**COX5B (COX5B subunit of cytochrome c oxidase) in Pleurotus ostreatus [A0A067NA46]**

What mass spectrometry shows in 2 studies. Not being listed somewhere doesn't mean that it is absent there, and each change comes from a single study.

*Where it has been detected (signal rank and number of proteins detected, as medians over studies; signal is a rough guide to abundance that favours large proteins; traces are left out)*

cultured cells  #1100 of 3500 (2 studies, 1000 to 1100)

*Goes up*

Pleurotus ostreatus mycelium grown in submerged culture | 70% glucose/30% xylose vs glucose only as carbon source | 1.9-fold (n=2)

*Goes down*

Pleurotus ostreatus mycelium grown in submerged culture | xylose only vs glucose only as carbon source | 1.9-fold (n=2)